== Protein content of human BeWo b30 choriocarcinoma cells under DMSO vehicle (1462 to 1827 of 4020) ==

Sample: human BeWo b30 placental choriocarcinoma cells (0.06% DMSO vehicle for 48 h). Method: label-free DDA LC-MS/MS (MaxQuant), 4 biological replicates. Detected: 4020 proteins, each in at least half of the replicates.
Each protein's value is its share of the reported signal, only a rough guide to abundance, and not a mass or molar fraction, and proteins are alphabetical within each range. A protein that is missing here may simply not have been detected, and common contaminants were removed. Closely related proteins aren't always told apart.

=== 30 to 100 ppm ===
- ABHD11 – sn-1-specific diacylglycerol lipase ABHD11 [Q8NFV4]
- ACAA2 – 3-ketoacyl-CoA thiolase, mitochondrial [P42765]
- ACADVL – Very long-chain specific acyl-CoA dehydrogenase, mitochondrial [P49748]
- ACBD3 – Golgi resident protein GCP60 [Q9H3P7]
- ACTR1A – Alpha-centractin [P61163]
- ACTR1B – Beta-centractin [P42025]
- AHCYL1 – S-adenosylhomocysteine hydrolase-like protein 1 [O43865]
- AK3 – GTP:AMP phosphotransferase AK3, mitochondrial [Q9UIJ7]
- AKAP8 – A-kinase anchor protein 8 [O43823]
- AKT1S1 – Proline-rich AKT1 substrate 1 [Q96B36]
- ALDH1B1 – Aldehyde dehydrogenase X, mitochondrial [P30837]
- ALDH4A1 – Delta-1-pyrroline-5-carboxylate dehydrogenase, mitochondrial [P30038]
- ARF5 – ADP-ribosylation factor 5 [P84085]
- ARL6IP4 – ADP-ribosylation factor-like protein 6-interacting protein 4 [Q66PJ3]
- ARMT1 – Damage-control phosphatase ARMT1 [Q9H993]
- ARPC1B – Actin-related protein 2/3 complex subunit 1B [O15143]
- ARPC2 – Actin-related protein 2/3 complex subunit 2 [O15144]
- ASPDH – Aspartate dehydrogenase domain-containing protein [A6ND91]
- ATP1B1 – Sodium/potassium-transporting ATPase subunit beta-1 [P05026]
- ATP2B4 – Plasma membrane calcium-transporting ATPase 4 [P23634]
- ATP6V1B2 – V-type proton ATPase subunit B, brain isoform [P21281]
- ATP6V1F – V-type proton ATPase subunit F [Q16864]
- B4GALT1 – Beta-1,4-galactosyltransferase 1 [P15291]
- BAG1 – BAG family molecular chaperone regulator 1 [Q99933]
- BAIAP2L1 – BAR/IMD domain-containing adapter protein 2-like 1 [Q9UHR4]
- BAZ1B – Tyrosine-protein kinase BAZ1B [Q9UIG0]
- BCL9L – B-cell CLL/lymphoma 9-like protein [Q86UU0]
- BET1 – BET1 homolog [O15155]
- BICD2 – Protein bicaudal D homolog 2 [Q8TD16]
- BPGM – Bisphosphoglycerate mutase [P07738]
- BRD3 – Bromodomain-containing protein 3 [Q15059]
- BRD7 – Bromodomain-containing protein 7 [Q9NPI1]
- BRK1 – Protein BRICK1 [Q8WUW1]
- C1orf198 – Uncharacterized protein C1orf198 [Q9H425]
- CARM1 – Histone-arginine methyltransferase CARM1 [Q86X55]
- CARS1 – Cysteine--tRNA ligase, cytoplasmic [P49589]
- CASP3 – Caspase-3 [P42574]
- CCDC43 – Coiled-coil domain-containing protein 43 [Q96MW1]
- CCDC9 – Coiled-coil domain-containing protein 9 [Q9Y3X0]
- CCDC97 – Coiled-coil domain-containing protein 97 [Q96F63]
- CCS – Copper chaperone for superoxide dismutase [O14618]
- CD55 – Complement decay-accelerating factor [P08174]
- CDCA3 – Cell division cycle-associated protein 3 [Q99618]
- CDK2 – Cyclin-dependent kinase 2 [P24941]
- CEBPB – CCAAT/enhancer-binding protein beta [P17676]
- CEP170 – Centrosomal protein of 170 kDa [Q5SW79]
- CEP43 – Centrosomal protein 43 [O95684]
- CFL2 – Cofilin-2 [Q9Y281]
- CGGBP1 – CGG triplet repeat-binding protein 1 [Q9UFW8]
- CHAMP1 – Chromosome alignment-maintaining phosphoprotein 1 [Q96JM3]
- CHMP1A – Charged multivesicular body protein 1a [Q9HD42]
- CHP1 – Calcineurin B homologous protein 1 [Q99653]
- CIAO2B – Cytosolic iron-sulfur assembly component 2B [Q9Y3D0]
- CKB – Creatine kinase B-type [P12277]
- CKS2 – Cyclin-dependent kinases regulatory subunit 2 [P33552]
- CLDN6 – Claudin-6 [P56747]
- CLNS1A – Methylosome subunit pICln [P54105]
- CLPX – ATP-dependent clpX-like chaperone, mitochondrial [O76031]
- CNBP – CCHC-type zinc finger nucleic acid binding protein [P62633]
- COX17 – Cytochrome c oxidase copper chaperone [Q14061]
- CPD – Carboxypeptidase D [O75976]
- CRK – Adapter molecule crk [P46108]
- CRTAP – Cartilage-associated protein [O75718]
- CRYZ – Quinone oxidoreductase [Q08257]
- CSNK2A2 – Casein kinase II subunit alpha' [P19784]
- CTSL – Procathepsin L [P07711]
- CUL3 – Cullin-3 [Q13618]
- CXADR – Coxsackievirus and adenovirus receptor [P78310]
- CYB5R3 – NADH-cytochrome b5 reductase 3 [P00387]
- DCP1A – mRNA-decapping enzyme 1A [Q9NPI6]
- DCPS – m7GpppX diphosphatase [Q96C86]
- DCUN1D1 – DCN1-like protein 1 [Q96GG9]
- DDX18 – ATP-dependent RNA helicase DDX18 [Q9NVP1]
- DKC1 – H/ACA ribonucleoprotein complex subunit DKC1 [O60832]
- DNAJA3 – DnaJ homolog subfamily A member 3, mitochondrial [Q96EY1]
- DNAJB12 – DnaJ homolog subfamily B member 12 [Q9NXW2]
- DNAJB6 – DnaJ homolog subfamily B member 6 [O75190]
- DNPEP – Aspartyl aminopeptidase [Q9ULA0]
- DPF2 – Zinc finger protein ubi-d4 [Q92785]
- DPF3 – Zinc finger protein DPF3 [Q92784]
- DRG1 – Developmentally-regulated GTP-binding protein 1 [Q9Y295]
- DYNC1LI2 – Cytoplasmic dynein 1 light intermediate chain 2 [O43237]
- ECH1 – Delta(3,5)-Delta(2,4)-dienoyl-CoA isomerase, mitochondrial [Q13011]
- ECHDC3 – Enoyl-CoA hydratase domain-containing protein 3, mitochondrial [Q96DC8]
- EDC3 – Enhancer of mRNA-decapping protein 3 [Q96F86]
- EDC4 – Enhancer of mRNA-decapping protein 4 [Q6P2E9]
- EEF1E1 – Eukaryotic translation elongation factor 1 epsilon-1 [O43324]
- EFHD1 – EF-hand domain-containing protein D1 [Q9BUP0]
- EGFR – Epidermal growth factor receptor [P00533]
- EHD4 – EH domain-containing protein 4 [Q9H223]
- EIF2A – Eukaryotic translation initiation factor 2A [Q9BY44]
- EIF2AK2 – Interferon-induced, double-stranded RNA-activated protein kinase [P19525]
- EIF3E – Eukaryotic translation initiation factor 3 subunit E [P60228]
- EIF3H – Eukaryotic translation initiation factor 3 subunit H [O15372]
- EIF3M – Eukaryotic translation initiation factor 3 subunit M [Q7L2H7]
- EMC1 – ER membrane protein complex subunit 1 [Q8N766]
- EMC7 – Endoplasmic reticulum membrane protein complex subunit 7 [Q9NPA0]
- EPN1 – Epsin-1 [Q9Y6I3]
- ESF1 – ESF1 homolog [Q9H501]
- EXOSC6 – Exosome complex component MTR3 [Q5RKV6]
- F3 – Tissue factor [P13726]
- FAF2 – FAS-associated factor 2 [Q96CS3]
- FAHD2A – Oxaloacetate tautomerase FAHD2A, mitochondrial [Q96GK7]
- FDXR – NADPH:adrenodoxin oxidoreductase, mitochondrial [P22570]
- FHL2 – Four and a half LIM domains protein 2 [Q14192]
- FKBP8 – Peptidyl-prolyl cis-trans isomerase FKBP8 [Q14318]
- FTO – Alpha-ketoglutarate-dependent dioxygenase FTO [Q9C0B1]
- FXN – Frataxin, mitochondrial [Q16595]
- GADD45GIP1 – Large ribosomal subunit protein mL64 [Q8TAE8]
- GATC – Glutamyl-tRNA(Gln) amidotransferase subunit C, mitochondrial [O43716]
- GCLM – Glutamate--cysteine ligase regulatory subunit [P48507]
- GCN1 – Stalled ribosome sensor GCN1 [Q92616]
- GLB1 – Beta-galactosidase [P16278]
- GMNN – Geminin [O75496]
- GNB2 – Guanine nucleotide-binding protein G(I)/G(S)/G(T) subunit beta-2 [P62879]
- GOLM1 – Golgi membrane protein 1 [Q8NBJ4]
- GPATCH4 – G patch domain-containing protein 4 [Q5T3I0]
- GPATCH8 – G patch domain-containing protein 8 [Q9UKJ3]
- GSE1 – Genetic suppressor element 1 [Q14687]
- GSPT1 – Eukaryotic peptide chain release factor GTP-binding subunit ERF3A [P15170]
- GSS – Glutathione synthetase [P48637]
- GSTO1 – Glutathione S-transferase omega-1 [P78417]
- H1-10 – Histone H1.10 [Q92522]
- HDHD5 – Haloacid dehalogenase-like hydrolase domain-containing 5 [Q9BXW7]
- HLA-G – HLA class I histocompatibility antigen, alpha chain G [P17693]
- HMBS – Porphobilinogen deaminase [P08397]
- HMG20A – High mobility group protein 20A [Q9NP66]
- HNRNPUL1 – Heterogeneous nuclear ribonucleoprotein U-like protein 1 [Q9BUJ2]
- HOMER1 – Homer protein homolog 1 [Q86YM7]
- HRAS [Y-FGCZCont00129]
- HSPB8 – Heat shock protein beta-8 [Q9UJY1]
- IDE – Insulin-degrading enzyme [P14735]
- IGBP1 – Immunoglobulin-binding protein 1 [P78318]
- IGSF3 – Immunoglobulin superfamily member 3 [O75054]
- IKBKG – NF-kappa-B essential modulator [Q9Y6K9]
- ILKAP – Integrin-linked kinase-associated serine/threonine phosphatase 2C [Q9H0C8]
- INF2 – Inverted formin-2 [Q27J81]
- IPO4 – Importin-4 [Q8TEX9]
- ISCU – Iron-sulfur cluster assembly enzyme ISCU [Q9H1K1]
- ITGA5 – Integrin alpha-5 [P08648]
- ITGB6 – Integrin beta-6 [P18564]
- ITPA – Inosine triphosphate pyrophosphatase [Q9BY32]
- IWS1 – Protein IWS1 homolog [Q96ST2]
- JAM3 – Junctional adhesion molecule C [Q9BX67]
- JUND – Transcription factor JunD [P17535]
- KDM3B – Lysine-specific demethylase 3B [Q7LBC6]
- KIAA1143 – Uncharacterized protein KIAA1143 [Q96AT1]
- KIF2C – Kinesin-like protein KIF2C [Q99661]
- KMT2C – Histone-lysine N-methyltransferase 2C [Q8NEZ4]
- KPNA6 – Importin subunit alpha-7 [O60684]
- LBR – Delta(14)-sterol reductase LBR [Q14739]
- LEMD2 – LEM domain-containing protein 2 [Q8NC56]
- LETM1 – Mitochondrial proton/calcium exchanger protein [O95202]
- LIG1 – DNA ligase 1 [P18858]
- LIG3 – DNA ligase 3 [P49916]
- LIN28A – Protein lin-28 homolog A [Q9H9Z2]
- LRRC47 – Leucine-rich repeat-containing protein 47 [Q8N1G4]
- LSM2 – U6 snRNA-associated Sm-like protein LSm2 [Q9Y333]
- LUC7L – Putative RNA-binding protein Luc7-like 1 [Q9NQ29]
- LYPLA1 – Acyl-protein thioesterase 1 [O75608]
- LZIC – Protein LZIC [Q8WZA0]
- MAN2B1 – Lysosomal alpha-mannosidase [O00754]
- MAX – Protein max [P61244]
- MCMBP – Mini-chromosome maintenance complex-binding protein [Q9BTE3]
- MCTS1 – Malignant T-cell-amplified sequence 1 [Q9ULC4]
- MEAF6 – Chromatin modification-related protein MEAF6 [Q9HAF1]
- MED4 – Mediator of RNA polymerase II transcription subunit 4 [Q9NPJ6]
- MED8 – Mediator of RNA polymerase II transcription subunit 8 [Q96G25]
- MMTAG2 – Multiple myeloma tumor-associated protein 2 [Q9BU76]
- MMUT – Methylmalonyl-CoA mutase, mitochondrial [P22033]
- MOGS – Mannosyl-oligosaccharide glucosidase [Q13724]
- MPHOSPH6 – M-phase phosphoprotein 6 [Q99547]
- MPP1 – 55 kDa erythrocyte membrane protein [Q00013]
- MRE11 – Double-strand break repair protein MRE11 [P49959]
- MRPL11 – Large ribosomal subunit protein uL11m [Q9Y3B7]
- MRPL38 – Large ribosomal subunit protein mL38 [Q96DV4]
- MRPL42 – Large ribosomal subunit protein mL42 [Q9Y6G3]
- MRPL43 – Large ribosomal subunit protein mL43 [Q8N983]
- MRPL46 – Large ribosomal subunit protein mL46 [Q9H2W6]
- MRPL55 – Large ribosomal subunit protein mL55 [Q7Z7F7]
- MRPS25 – Small ribosomal subunit protein mS25 [P82663]
- MRPS27 – Small ribosomal subunit protein mS27 [Q92552]
- MRPS7 – Small ribosomal subunit protein uS7m [Q9Y2R9]
- MSH5 – MutS protein homolog 5 [O43196]
- MSH6 – DNA mismatch repair protein Msh6 [P52701]
- MTDH – Protein LYRIC [Q86UE4]
- MTHFD1L – Monofunctional C1-tetrahydrofolate synthase, mitochondrial [Q6UB35]
- MYL9 – Myosin regulatory light polypeptide 9 [P24844]
- NAA10 – N-alpha-acetyltransferase 10 [P41227]
- NAA15 – N-alpha-acetyltransferase 15, NatA auxiliary subunit [Q9BXJ9]
- NAA50 – N-alpha-acetyltransferase 50 [Q9GZZ1]
- NDUFA7 – NADH dehydrogenase [ubiquinone] 1 alpha subcomplex subunit 7 [O95182]
- NDUFB10 – NADH dehydrogenase [ubiquinone] 1 beta subcomplex subunit 10 [O96000]
- NDUFS5 – NADH dehydrogenase [ubiquinone] iron-sulfur protein 5 [O43920]
- NDUFS8 – NADH dehydrogenase [ubiquinone] iron-sulfur protein 8, mitochondrial [O00217]
- NECTIN1 – Nectin-1 [Q15223]
- NECTIN4 – Nectin-4 [Q96NY8]
- NFATC2IP – NFATC2-interacting protein [Q8NCF5]
- NIFK – MKI67 FHA domain-interacting nucleolar phosphoprotein [Q9BYG3]
- NOPCHAP1 – NOP protein chaperone 1 [Q8N5I9]
- NOSIP – Nitric oxide synthase-interacting protein [Q9Y314]
- NPM3 – Nucleoplasmin-3 [O75607]
- NPTN – Neuroplastin [Q9Y639]
- NRBP1 – Nuclear receptor-binding protein [Q9UHY1]
- NTMT1 – N-terminal Xaa-Pro-Lys N-methyltransferase 1 [Q9BV86]
- NUDT1 – Oxidized purine nucleoside triphosphate hydrolase [P36639]
- NUDT21 – Cleavage and polyadenylation specificity factor subunit 5 [O43809]
- NUP107 – Nuclear pore complex protein Nup107 [P57740]
- NUP133 – Nuclear pore complex protein Nup133 [Q8WUM0]
- NUP54 – Nucleoporin p54 [Q7Z3B4]
- OCLN – Occludin [Q16625]
- OGFOD1 – Prolyl 3-hydroxylase OGFOD1 [Q8N543]
- OGT – UDP-N-acetylglucosamine--peptide N-acetylglucosaminyltransferase 110 kDa subunit [O15294]
- OSBPL9 – Oxysterol-binding protein-related protein 9 [Q96SU4]
- OXA1L – Mitochondrial inner membrane protein OXA1L [Q15070]
- PACSIN3 – Protein kinase C and casein kinase substrate in neurons protein 3 [Q9UKS6]
- PAFAH1B1 – Platelet-activating factor acetylhydrolase IB subunit beta [P43034]
- PAIP1 – Polyadenylate-binding protein-interacting protein 1 [Q9H074]
- PAM16 – Mitochondrial import inner membrane translocase subunit TIM16 [Q9Y3D7]
- PARD3 – Partitioning defective 3 homolog [Q8TEW0]
- PCK2 – Phosphoenolpyruvate carboxykinase [GTP], mitochondrial [Q16822]
- PCM1 – Pericentriolar material 1 protein [Q15154]
- PDCD10 – Programmed cell death protein 10 [Q9BUL8]
- PDHX – Pyruvate dehydrogenase protein X component, mitochondrial [O00330]
- PEF1 – Peflin [Q9UBV8]
- PEX14 – Peroxisomal membrane protein PEX14 [O75381]
- PGM3 – Phosphoacetylglucosamine mutase [O95394]
- PHAX – Phosphorylated adapter RNA export protein [Q9H814]
- PIH1D1 – PIH1 domain-containing protein 1 [Q9NWS0]
- PINX1 – PIN2/TERF1-interacting telomerase inhibitor 1 [Q96BK5]
- PIP4K2C – Phosphatidylinositol 5-phosphate 4-kinase type-2 gamma [Q8TBX8]
- PLOD3 – Multifunctional procollagen lysine hydroxylase and glycosyltransferase LH3 [O60568]
- PLRG1 – Pleiotropic regulator 1 [O43660]
- PMM2 – Phosphomannomutase 2 [O15305]
- PMPCA – Mitochondrial-processing peptidase subunit alpha [Q10713]
- PMPCB – Mitochondrial-processing peptidase subunit beta [O75439]
- PMVK – Phosphomevalonate kinase [Q15126]
- PNISR – Arginine/serine-rich protein PNISR [Q8TF01]
- POFUT1 – GDP-fucose protein O-fucosyltransferase 1 [Q9H488]
- POLDIP3 – Polymerase delta-interacting protein 3 [Q9BY77]
- POLR1D – DNA-directed RNA polymerases I and III subunit RPAC2 [P0DPB6]
- POLR2C – DNA-directed RNA polymerase II subunit RPB3 [P19387]
- POR – NADPH--cytochrome P450 reductase [P16435]
- POU2F1 – POU domain, class 2, transcription factor 1 [P14859]
- PPAT – Amidophosphoribosyltransferase [Q06203]
- PPHLN1 – Periphilin-1 [Q8NEY8]
- PPIH – Peptidyl-prolyl cis-trans isomerase H [O43447]
- PPIL1 – Peptidyl-prolyl cis-trans isomerase-like 1 [Q9Y3C6]
- PPIL3 – Peptidyl-prolyl cis-trans isomerase-like 3 [Q9H2H8]
- PPM1B – Protein phosphatase 1B [O75688]
- PQBP1 – Polyglutamine-binding protein 1 [O60828]
- PRCC – Proline-rich protein PRCC [Q92733]
- PRPF6 – Pre-mRNA-processing factor 6 [O94906]
- PSMB3 – Proteasome subunit beta type-3 [P49720]
- PSMB6 – Proteasome subunit beta type-6 [P28072]
- PSMD14 – 26S proteasome non-ATPase regulatory subunit 14 [O00487]
- PSMD3 – 26S proteasome non-ATPase regulatory subunit 3 [O43242]
- PSMD6 – 26S proteasome non-ATPase regulatory subunit 6 [Q15008]
- PSMD8 – 26S proteasome non-ATPase regulatory subunit 8 [P48556]
- PTPN11 – Tyrosine-protein phosphatase non-receptor type 11 [Q06124]
- PUF60 – Poly(U)-binding-splicing factor PUF60 [Q9UHX1]
- PUM1 – Pumilio homolog 1 [Q14671]
- PUS1 – Pseudouridylate synthase 1 homolog [Q9Y606]
- PYGL – Glycogen phosphorylase, liver form [P06737]
- RAB10 – Ras-related protein Rab-10 [P61026]
- RAB18 – Ras-related protein Rab-18 [Q9NP72]
- RAB2A – Ras-related protein Rab-2A [P61019]
- RAB5B – Ras-related protein Rab-5B [P61020]
- RAB8A – Ras-related protein Rab-8A [P61006]
- RAB9A – Ras-related protein Rab-9A [P51151]
- RABL6 – Rab-like protein 6 [Q3YEC7]
- RAC1 – Ras-related C3 botulinum toxin substrate 1 [P63000]
- RACGAP1 – Rac GTPase-activating protein 1 [Q9H0H5]
- RAE1 – mRNA export factor RAE1 [P78406]
- RAI14 – Ankycorbin [Q9P0K7]
- RBM26 – RNA-binding protein 26 [Q5T8P6]
- RBM42 – RNA-binding protein 42 [Q9BTD8]
- REEP5 – Receptor expression-enhancing protein 5 [Q00765]
- RNF114 – E3 ubiquitin-protein ligase RNF114 [Q9Y508]
- RPL18A – Large ribosomal subunit protein eL20 [Q02543]
- RPL32 – Large ribosomal subunit protein eL32 [P62910]
- RPL35A – Large ribosomal subunit protein eL33 [P18077]
- RPRD2 – Regulation of nuclear pre-mRNA domain-containing protein 2 [Q5VT52]
- RRM2 – Ribonucleoside-diphosphate reductase subunit M2 [P31350]
- RRP15 – RRP15-like protein [Q9Y3B9]
- RRS1 – Ribosome biogenesis regulatory protein homolog [Q15050]
- RSL1D1 – Ribosomal L1 domain-containing protein 1 [O76021]
- RSRC1 – Serine/Arginine-related protein 53 [Q96IZ7]
- RTF1 – RNA polymerase-associated protein RTF1 homolog [Q92541]
- S100A16 – Protein S100-A16 [Q96FQ6]
- SBDS – Ribosome maturation protein SBDS [Q9Y3A5]
- SCAF8 – SR-related and CTD-associated factor 8 [Q9UPN6]
- SCAMP1 – Secretory carrier-associated membrane protein 1 [O15126]
- SCARB2 – Lysosome membrane protein 2 [Q14108]
- SCFD1 – Sec1 family domain-containing protein 1 [Q8WVM8]
- SDE2 – Splicing regulator SDE2 [Q6IQ49]
- SEC23B – Protein transport protein Sec23B [Q15437]
- SEC61G – Protein transport protein Sec61 subunit gamma [P60059]
- SELENOF – Selenoprotein F [O60613]
- SEMA4C – Semaphorin-4C [Q9C0C4]
- SERF2 – Small EDRK-rich factor 2 [P84101]
- SETD3 – Actin-histidine N-methyltransferase [Q86TU7]
- SH3KBP1 – SH3 domain-containing kinase-binding protein 1 [Q96B97]
- SH3PXD2B – SH3 and PX domain-containing protein 2B [A1X283]
- SLAIN2 – SLAIN motif-containing protein 2 [Q9P270]
- SLC25A3 – Solute carrier family 25 member 3 [Q00325]
- SLC29A1 – Equilibrative nucleoside transporter 1 [Q99808]
- SLC30A1 – Proton-coupled zinc antiporter SLC30A1 [Q9Y6M5]
- SLK – STE20-like serine/threonine-protein kinase [Q9H2G2]
- SLTM – SAFB-like transcription modulator [Q9NWH9]
- SLU7 – Pre-mRNA-splicing factor SLU7 [O95391]
- SMARCA5 – SWI/SNF-related matrix-associated actin-dependent regulator of chromatin subfamily A member 5 [O60264]
- SMPDL3B – Acid sphingomyelinase-like phosphodiesterase 3b [Q92485]
- SNRPN – Small nuclear ribonucleoprotein-associated protein N [P63162]
- SPART – Spartin [Q8N0X7]
- SPCS2 – Signal peptidase complex subunit 2 [Q15005]
- SPINT1 – Kunitz-type protease inhibitor 1 [O43278]
- SPINT2 – Kunitz-type protease inhibitor 2 [O43291]
- SREK1 – Splicing regulatory glutamine/lysine-rich protein 1 [Q8WXA9]
- SRP19 – Signal recognition particle 19 kDa protein [P09132]
- SRP72 – Signal recognition particle subunit SRP72 [O76094]
- SSU72 – RNA polymerase II subunit A C-terminal domain phosphatase SSU72 [Q9NP77]
- STRN4 – Striatin-4 [Q9NRL3]
- SUCLA2 – Succinate--CoA ligase [ADP-forming] subunit beta, mitochondrial [Q9P2R7]
- SUGP1 – SURP and G-patch domain-containing protein 1 [Q8IWZ8]
- TAPBP – Tapasin [O15533]
- TBC1D5 – TBC1 domain family member 5 [Q92609]
- TBCB – Tubulin-folding cofactor B [Q99426]
- TBCE – Tubulin-specific chaperone E [Q15813]
- TCEAL4 – Transcription elongation factor A protein-like 4 [Q96EI5]
- TDRP – Testis development-related protein [Q86YL5]
- TGOLN2 – Trans-Golgi network integral membrane protein 2 [O43493]
- TIA1 – Cytotoxic granule associated RNA binding protein TIA1 [P31483]
- TIPRL – TIP41-like protein [O75663]
- TLE3 – Transducin-like enhancer protein 3 [Q04726]
- TMED5 – Transmembrane emp24 domain-containing protein 5 [Q9Y3A6]
- TMT1A – Thiol S-methyltransferase TMT1A [Q9H8H3]
- TPMT – Thiopurine S-methyltransferase [P51580]
- TRIAP1 – TP53-regulated inhibitor of apoptosis 1 [O43715]
- TRIP10 – Cdc42-interacting protein 4 [Q15642]
- TRIP6 – Thyroid receptor-interacting protein 6 [Q15654]
- TSC22D2 – TSC22 domain family protein 2 [O75157]
- TSN – Translin [Q15631]
- TTLL12 – Tubulin--tyrosine ligase-like protein 12 [Q14166]
- TUBB2B – Tubulin beta-2B chain [Q9BVA1]
- TUFT1 – Tuftelin [Q9NNX1]
- TWF1 – Twinfilin-1 [Q12792]
- UBA6 – Ubiquitin-like modifier-activating enzyme 6 [A0AVT1]
- UBR7 – Putative E3 ubiquitin-protein ligase UBR7 [Q8N806]
- UFC1 – Ubiquitin-fold modifier-conjugating enzyme 1 [Q9Y3C8]
- UGDH – UDP-glucose 6-dehydrogenase [O60701]
- UQCRC2 – Cytochrome b-c1 complex subunit 2, mitochondrial [P22695]
- USP39 – Ubiquitin carboxyl-terminal hydrolase 39 [Q53GS9]
- VAT1 – Synaptic vesicle membrane protein VAT-1 homolog [Q99536]
- VMA22 – Vacuolar ATPase assembly protein VMA22 [Q96NT0]
- VRK1 – Serine/threonine-protein kinase VRK1 [Q99986]
- VTI1B – Vesicle transport through interaction with t-SNAREs homolog 1B [Q9UEU0]
- WASHC2A – WASH complex subunit 2A [Q641Q2]
- WDHD1 – WD repeat and HMG-box DNA-binding protein 1 [O75717]
- WTAP – Pre-mRNA-splicing regulator WTAP [Q15007]
- XRCC1 – DNA repair protein XRCC1 [P18887]
- YME1L1 – ATP-dependent zinc metalloprotease YME1L1 [Q96TA2]
- YTHDF1 – YTH domain-containing family protein 1 [Q9BYJ9]
- ZC3H4 – Zinc finger CCCH domain-containing protein 4 [Q9UPT8]
- ZMPSTE24 – CAAX prenyl protease 1 homolog [O75844]
- ZMYND8 – MYND-type zinc finger-containing chromatin reader ZMYND8 [Q9ULU4]